Title: Arabidopsis thaliana At1g27330 – (thale cress) hypothetical protein

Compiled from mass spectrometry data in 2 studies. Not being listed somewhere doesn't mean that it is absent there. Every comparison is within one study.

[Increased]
• leaves of 28-day-old Arabidopsis thaliana plants | pNHP1 line vs wild type | 1.7-fold (n=3)
• leaves of 28-day-old Arabidopsis thaliana plants | pNHP2 line vs wild type | 1.7-fold (n=3)
• Arabidopsis thaliana Col-0 plants | nitrogen starvation vs control with nitrogen | 1.6-fold (n=4)